Prag1, Inactive tyrosine-protein kinase PRAG1, Rattus norvegicus

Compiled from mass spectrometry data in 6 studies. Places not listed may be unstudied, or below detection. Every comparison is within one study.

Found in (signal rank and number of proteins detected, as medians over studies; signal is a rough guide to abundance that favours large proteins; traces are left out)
- frontal cortex | #4100 of 6700 (1 study)
- cardiomyocytes | #3800 of 5500 (1 study)
- NR8383 cells | #4000 of 6000 (1 study)
- hippocampus | #5400 of 8500 (2 studies, 5300 to 5600)

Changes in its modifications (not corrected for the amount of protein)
- S730 phosphorylation (D3ZMK9): DNP vs untreated [differentiated rat L6 myotubes]: 1.9-fold higher (n=4)
- S730 phosphorylation (D3ZMK9): aripiprazole vs untreated [differentiated rat L6 myotubes]: 2.3-fold higher (n=4)
- S733 phosphorylation (D3ZMK9): DNP vs untreated [differentiated rat L6 myotubes]: 1.9-fold higher (n=4)
- S733 phosphorylation (D3ZMK9): aripiprazole vs untreated [differentiated rat L6 myotubes]: 2.3-fold higher (n=4)